CAR 13:0

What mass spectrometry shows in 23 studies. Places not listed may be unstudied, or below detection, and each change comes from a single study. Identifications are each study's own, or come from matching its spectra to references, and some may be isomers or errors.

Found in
blood serum (Homo sapiens) | 3 studies
blood plasma (Mus musculus) | 3 studies
blood plasma (Homo sapiens) | 2 studies
left ventricle (Homo sapiens) | 2 studies
heart (Mus musculus) | 2 studies
embryo (Danio rerio) | 1 study
subcutaneous adipose tissue (Homo sapiens) | 1 study
visceral adipose tissue (Homo sapiens) | 1 study
jejunum lumen (Homo sapiens) | 1 study
intestinal lumen (Homo sapiens) | 1 study
stool (Homo sapiens) | 1 study
superior frontal grey matter (Homo sapiens) | 1 study
superior frontal white matter (Homo sapiens) | 1 study
superior parietal grey matter (Homo sapiens) | 1 study
superior parietal white matter (Homo sapiens) | 1 study
BT-474 cells (Homo sapiens) | 1 study
CAL-120 cells (Homo sapiens) | 1 study
HCC1806 cells (Homo sapiens) | 1 study
Hs 578T cells (Homo sapiens) | 1 study
MCF7 cells (Homo sapiens) | 1 study
MDA-MB-231 cells (Homo sapiens) | 1 study
MDA-MB-468 cells (Homo sapiens) | 1 study
SUM159PT cells (Homo sapiens) | 1 study
urine (Homo sapiens) | 1 study
epididymal adipose tissue (Mus musculus) | 1 study
cerebral cortex (Mus musculus) | 1 study
liver (Mus musculus) | 1 study
skeletal muscle (Mus musculus) | 1 study
lung (Mus musculus) | 1 study
brain (Mus musculus) | 1 study
mPDAC1 cells (Mus musculus) | 1 study
pancreatic cancer cells (Mus musculus) | 1 study
feces (Mus musculus) | 1 study
blood serum (Rattus norvegicus) | 1 study
blood plasma (Rattus norvegicus) | 1 study
heart (Rattus norvegicus) | 1 study
liver (Rattus norvegicus) | 1 study
feces (microbial community with Homo sapiens) | 1 study

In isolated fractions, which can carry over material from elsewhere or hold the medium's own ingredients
BT-474 cells, culture medium (Homo sapiens) | 1 study

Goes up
pansteatitis vs healthy, in males — adipose tissue of wild-caught male Mozambique tilapia from Loskop Dam — 2.5-fold (n=9)
streptozotocin-induced diabetes (16 weeks) vs non-diabetic vehicle — blood plasma of adult male FVB/NJ mice — 2-fold (n=6)
immediately after race walking vs before exercise — serum of male student race walkers — 1.7-fold (n=19)
immediately after race walk vs before race walk — serum of male student race-walking athletes — 1.8-fold (n=19)
Fasnall (15 min) vs control — liver of adult female NSG mice — 2.1-fold (n=3)
Fasnall (1 h) vs control — liver of adult female NSG mice — 2.2-fold (n=3)
Fasnall (6 h) vs control — liver of adult female NSG mice — 3.1-fold (n=3)

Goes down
5 uM TVB-3166 (24 h) vs DMSO control — human BT-474 breast cancer cells — 2-fold (n=3)
5 uM Fasnall vs untreated — human BT-474 breast cancer cells (intracellular metabolites) — 1.6-fold (n=3)
40 uM Fasnall vs untreated — human BT-474 breast cancer cells (intracellular metabolites) — 2.6-fold (n=3)